PA14_38020 – Putative ntibiotic biosynthesis monooxygenase in Pseudomonas aeruginosa

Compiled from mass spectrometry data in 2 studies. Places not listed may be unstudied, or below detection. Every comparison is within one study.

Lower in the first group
* nutrient-replete growth vs 48 h nitrogen starvation, in Pseudomonas aeruginosa UCBPP-PA14 cells in MOPS minimal medium: 3.9-fold (n=4)
* 3 h vs 1 h of growth, in Pseudomonas aeruginosa PA14 liquid cultures: 1.9-fold (n=4)
* 6 h vs 1 h of growth, in Pseudomonas aeruginosa PA14 liquid cultures: 1.9-fold (n=4)